## TRPC5 – Short transient receptor potential channel 5, Homo sapiens

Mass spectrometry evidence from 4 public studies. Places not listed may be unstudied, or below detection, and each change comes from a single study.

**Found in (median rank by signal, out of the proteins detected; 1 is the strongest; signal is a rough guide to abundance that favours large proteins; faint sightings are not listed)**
  SU.86.86 cells | #2900 of 7900 (1 study)
  vertebra | #3000 of 5700 (1 study)
  pelvis | #3300 of 5400 (1 study)
  AML cells | #3700 of 6000 (1 study)
  COR-L24 cells | #4600 of 8500 (1 study)
  TT cells | #5500 of 8100 (1 study)
  prostate cancer cells | #6600 of 9600 (1 study)

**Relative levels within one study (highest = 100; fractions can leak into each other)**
  vertebra 100, pelvis 90, skull 46

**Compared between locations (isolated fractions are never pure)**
  skull vs pelvis, in Homo sapiens: 1.9x lower (n=15)
  skull vs vertebra, in Homo sapiens: 2.2x lower (n=15)